**CCDC58 (Protein MIX23), Cavia porcellus**

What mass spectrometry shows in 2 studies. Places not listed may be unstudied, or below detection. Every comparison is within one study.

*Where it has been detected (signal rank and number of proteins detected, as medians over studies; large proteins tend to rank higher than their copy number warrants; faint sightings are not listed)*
• retina [rank 3700 of 6600 (1 study)]
• sclera [rank 4100 of 6100 (1 study)]

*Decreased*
• left ventricle free wall of guinea pig hearts; aortic constriction plus isoproterenol heart failure vs sham control: 1.4x (n=4)